== Bacillus subtilis msmX (Oligosaccharides import ATP-binding protein MsmX) [P94360] ==

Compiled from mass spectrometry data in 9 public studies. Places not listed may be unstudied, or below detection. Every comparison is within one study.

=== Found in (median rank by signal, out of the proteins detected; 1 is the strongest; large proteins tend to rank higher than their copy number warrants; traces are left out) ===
• spores [rank 410 of 1300 (1 study)]
• cultured cells [rank 870 of 1700 (6 studies, 380 to 1100)]
• pellicle biofilm [rank 1100 of 2500 (1 study)]

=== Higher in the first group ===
• Bacillus subtilis 168 cells grown in LB; transition phase vs late exponential phase, wild type: 1.6-fold (n=4)
• Bacillus subtilis 168 cells grown in LB; transition phase vs late exponential phase, ymcA deletion: 1.7-fold (n=4)
• Bacillus subtilis 168 cells grown in LB; transition phase vs late exponential phase, (p)ppGpp0 mutant: 2.2-fold (n=4)
• pellicle biofilm of Bacillus subtilis NCIB 3610; 20 h vs 8 h of biofilm growth: 2.3-fold (n=3)
• pellicle biofilm of Bacillus subtilis NCIB 3610; 32 h vs 8 h of biofilm growth: 2.9-fold (n=3)

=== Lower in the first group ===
• cytosolic fraction of Bacillus subtilis 168 carrying pRAG3::isaA grown in LB medium; subtilin-induced IsaA production (2 h) vs non-induced: quantified only in non-induced (n=3)
• Bacillus subtilis cultures grown in LB medium at 37 °C; 30 min at 54 °C vs before heat shock, ymcA deletion: 2.4-fold (n=3)